# A0A3S6I186 – Iristatin, Ixodes ricinus

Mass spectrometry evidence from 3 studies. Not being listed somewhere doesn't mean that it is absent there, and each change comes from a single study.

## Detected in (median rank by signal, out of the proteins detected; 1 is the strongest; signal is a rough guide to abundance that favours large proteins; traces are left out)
- midgut; no. 58 of 310 (2 studies, 14 to 100)

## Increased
- 11 days after detachment vs unfed, in midgut of adult female Ixodes ricinus ticks: quantified only in 11 days after detach (n=3)

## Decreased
- blood feeding vs serum feeding, in midgut of Ixodes ricinus nymphs: 16-fold (n=3)